Title: TCDM_02821 (Thiolase protein-like protein) in Trypanosoma cruzi

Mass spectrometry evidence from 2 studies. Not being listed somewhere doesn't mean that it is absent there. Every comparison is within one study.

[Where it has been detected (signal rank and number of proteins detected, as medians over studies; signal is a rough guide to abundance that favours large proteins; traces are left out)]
- cultured cells (Trypanosoma cruzi with Rattus norvegicus); no. 640 of 3100 (1 study)
- cultured cells; no. 1400 of 3400 (2 studies, 780 to 2000)

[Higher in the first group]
- metacyclic trypomastigotes vs epimastigotes, in Trypanosoma cruzi Sylvio X10 metacyclic trypomastigotes purified from culture vs Trypanosoma cruzi Sylvio X10 epimastigotes from axenic culture: 4.4-fold (n=4)
- amastigotes vs epimastigotes, in Trypanosoma cruzi Sylvio X10 amastigotes purified from infected H9-C2 cardiomyocyte cultures vs Trypanosoma cruzi Sylvio X10 epimastigotes from axenic culture: 5.2-fold (n=4)
- cell-derived trypomastigotes vs epimastigotes, in Trypanosoma cruzi Sylvio X10 cell culture-derived trypomastigotes from infected H9-C2 cardiomyocyte cultures vs Trypanosoma cruzi Sylvio X10 epimastigotes from axenic culture: 3-fold (n=4)